## Mus musculus Ubiquitin-conjugating enzyme E2 D1 (Ube2d1)

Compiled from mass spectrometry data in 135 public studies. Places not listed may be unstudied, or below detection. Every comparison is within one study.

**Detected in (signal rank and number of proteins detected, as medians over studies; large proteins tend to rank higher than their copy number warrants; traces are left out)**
* IMG microglial cells — rank 790 of 8100 (1 study)
* gastrocnemius muscle — rank 740 of 3800 (4 studies, 540 to 1700)
* gonadal white adipocytes — rank 1100 of 7600 (1 study)
* tibialis anterior muscle — rank 700 of 2500 (2 studies, 500 to 910)
* skeletal muscle — rank 900 of 3500 (10 studies, middle half 700 to 1200)
* extensor digitorum longus muscle — rank 960 of 3400 (2 studies, 790 to 1100)
* quadriceps muscle — rank 1100 of 3700 (2 studies, 870 to 1300)
* pancreatic cancer cells — rank 1500 of 7100 (1 study)
* primary neurons — rank 1800 of 9200 (1 study)
* C2C12 cells — rank 1500 of 6100 (2 studies, 1400 to 1600)
* rectus femoris muscle — rank 1100 of 2700 (1 study)
* cortical neurons — rank 1700 of 6000 (3 studies, 1400 to 1700)
* flexor digitorum brevis muscle — rank 910 of 1700 (1 study)
* embryonic cerebral cortex — rank 1800 of 6200 (2 studies, 1300 to 2300)
* sciatic nerve — rank 2000 of 6700 (4 studies, 1600 to 2300)
* neocortex — rank 1700 of 5100 (1 study)
* soleus muscle — rank 1600 of 4200 (5 studies, 1100 to 2000)
* pancreatic islets — rank 2100 of 7200 (2 studies, 1000 to 3200)
* nucleus accumbens — rank 1800 of 5400 (1 study)
* muscle — rank 1600 of 3500 (1 study)
* MIN6 cells — rank 2500 of 8300 (1 study)
* astrocytes — rank 2300 of 6200 (1 study)
* brain — rank 2300 of 6000 (12 studies, middle half 2000 to 3300)
* embryonic fibroblasts — rank 2500 of 6800 (7 studies, 2000 to 5100)
* paw skin — rank 2500 of 6900 (2 studies, 2100 to 3000)
* cortex — rank 2500 of 6700 (1 study)
* CD8 T cells — rank 2600 of 6600 (3 studies, 2200 to 3300)
* peripheral nerve — rank 1800 of 2900 (1 study)
* corpus callosum — rank 2200 of 4500 (1 study)
* right ventricle — rank 2300 of 4800 (2 studies, 2200 to 2500)
* striatum — rank 3000 of 7800 (3 studies, 1900 to 6000)
* iKras PDAC cells — rank 2400 of 5100 (1 study)
* hippocampus — rank 2700 of 6400 (10 studies, middle half 2400 to 3000)
* kidney — rank 3000 of 7400 (3 studies, 2700 to 4600)
* left ventricle — rank 2400 of 4800 (3 studies, 2100 to 3000)
* glomeruli — rank 3700 of 9700 (1 study)
* cultured microglia — rank 3200 of 7000 (1 study)
* head — rank 3000 of 5800 (1 study)
* microglia — rank 3200 of 6700 (4 studies, 780 to 3600)
* Neuro-2a cells — rank 3500 of 7200 (2 studies, 3300 to 3600)
* neuroblastoma tumor — rank 3700 of 8200 (2 studies, 3500 to 3900)
* retina — rank 3400 of 6800 (2 studies, 2900 to 3900)
* lung — rank 4000 of 8400 (3 studies, 2400 to 5400)
* BV-2 cells — rank 4000 of 8100 (1 study)
* prefrontal cortex — rank 3400 of 5700 (2 studies, 3000 to 3700)
* cultured hippocampal neurons — rank 2900 of 4400 (1 study)
* hippocampal graft (Homo sapiens with Mus musculus) — rank 3900 of 7600 (1 study)
* lung adenocarcinoma cells — rank 3400 of 5500 (1 study)
* heart — rank 3200 of 4800 (3 studies, 2600 to 3800)
* CD4+ T cells — rank 4000 of 7400 (3 studies, 3300 to 4800)
* embryonic stem cells — rank 4000 of 7200 (3 studies, 2900 to 5500)
* cerebral cortex — rank 3900 of 7000 (2 studies, 3800 to 4000)
* C2C12 myotubes — rank 3500 of 5400 (2 studies, 2400 to 4600)
* LLC cells — rank 3500 of 5500 (1 study)
* B16 cells — rank 3600 of 5600 (1 study)
* mIMCD3 cells — rank 3700 of 5400 (1 study)
* bone marrow-derived macrophages — rank 4000 of 6300 (3 studies, 3100 to 4100)
* spinal cord neural stem cells — rank 3700 of 5400 (1 study)
* brain endothelial cells — rank 4400 of 7200 (1 study)
* somites — rank 4500 of 7500 (1 study)
* NIH-3T3 cells — rank 4300 of 6800 (1 study)
* embryo — rank 4000 of 5700 (1 study)
* NSC-34 cells — rank 4300 of 6300 (1 study)
* B cells — rank 4400 of 6800 (2 studies, 3700 to 5200)
* podocytes — rank 4700 of 7400 (1 study)
* anterior presomitic mesoderm — rank 4900 of 7500 (1 study)
* embryo head — rank 4900 of 7400 (1 study)
* ML-1 cells — rank 4900 of 7100 (1 study)
* thalamus — rank 5500 of 8800 (1 study)

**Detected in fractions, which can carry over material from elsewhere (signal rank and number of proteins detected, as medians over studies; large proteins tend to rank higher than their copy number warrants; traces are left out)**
* gonadal white adipocytes, culture medium — rank 570 of 6900 (1 study)
* C2C12 cells, cytoplasm — rank 850 of 6900 (1 study)
* cortical neuron neurites, neurites — rank 820 of 4500 (1 study)
* cortical neuron soma, soma — rank 1300 of 5800 (1 study)
* hippocampus, cytosol — rank 2100 of 7800 (1 study)
* cerebral cortex, cytosol — rank 2100 of 8200 (1 study)

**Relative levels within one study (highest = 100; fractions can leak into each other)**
* microglia 100, cultured microglia 58, BV-2 cells 26
* fractions of neural stem cells: cytosol 100, whole 42, nucleus 14

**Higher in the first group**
* brown adipose tissue of adult mice | germline Ucp1 knockout vs wild type | 1.6-fold (n=8)
* mouse embryonic fibroblasts and early iPSC colonies during reprogramming with Yamanaka factors | day 3 vs day 0 of reprogramming, wild-type | 4-fold (n=3)
* mouse embryonic fibroblasts and early iPSC colonies during reprogramming with Yamanaka factors | day 3 vs day 0 of reprogramming, CYLD-deficient | quantified only in KO day 3 (n=3)
* mouse embryonic stem cells (E14TG2a) differentiated towards epiblast-like cells | 72 h of epiblast-like cell induction vs untreated | 1.8-fold (n=4)
* cultured primary mouse mast cells | IgE and IL-4 vs untreated | 1.6-fold (n=4)
* cultured primary mouse mast cells | IgE and IL-33 vs untreated | 1.7-fold (n=4)
* neocortex lysate of CD-1 mice | E15.5 vs E14 | 2.6-fold (n=3)
* subcutaneous white adipose tissue of adult male C57BL/6 mice | high-fat diet in low responders vs control diet | 14-fold (n=5)

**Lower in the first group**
* B cells purified from lymph nodes of adult C57BL/6 mice | anti-CD40 + IL-4 (40 h) vs naive | 4.2-fold (n=3)
* B cells purified from lymph nodes of adult C57BL/6 mice | anti-IgM (40 h) vs naive | 5.5-fold (n=3)
* B cells purified from lymph nodes of adult C57BL/6 mice | anti-IgM + anti-CD40 + IL-4 (40 h) vs naive | 6-fold (n=3)
* membrane fraction of bone marrow cells from INR leukemic mice co-cultured with bone marrow endothelial cells | Compound 27 Elovl1 inhibitor (7 days) vs vehicle | 2.3-fold (n=3)
* brain of C57BL/6J mice | 4 weeks vs 1 week of age | 2.1-fold (n=9)
* primary CD4+ T cells from mice transduced with an empty vector | CD3/CD28 activation for 48 h vs non-stimulated, empty vector | 1.8-fold (n=4)
* CD8+ T cells from wild-type mice | CD3/CD28 stimulation for 48 h vs not stimulated, Foxk1 knockout | 5.4-fold (n=4)
* mouse embryonic fibroblasts and early iPSC colonies during reprogramming with Yamanaka factors | CYLD-deficient vs wild-type, day 4 of reprogramming | 1.7-fold (n=3)
* mouse EPP2 pancreatic cancer cells with doxycycline-induced Cas9 | Elp3 knockout vs control, both with 50 nM rapamycin | 2.4-fold (n=5)
* immortalized adult-derived mouse microglial (IMG) cells | Kdm5b knockout pool vs wild type, both with 50 mM ethanol for 24 h | 2.9-fold (n=3)
* CD11b-positive microglia isolated from cerebrum of mice | APP NL-G-F knock-in vs wild type, 12 months old | 2-fold (n=3)
* subcutaneous white adipose tissue of male C57BL/6J mice | cold (5 °C) vs thermoneutral (30 °C), 3 weeks | 1.6-fold (n=5)

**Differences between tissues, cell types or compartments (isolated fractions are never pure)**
* Mus musculus | cTECs vs mTECs | 1.6-fold higher (n=3)
* Mus musculus | dorsal spinal cord vs dorsal root ganglia | 1.6-fold higher (n=6)
* mouse neural stem cells | nucleus vs whole cell input | 3.1-fold lower (n=4)
* mouse neural stem cells | nucleus vs cytosol | 7.4-fold lower (n=4)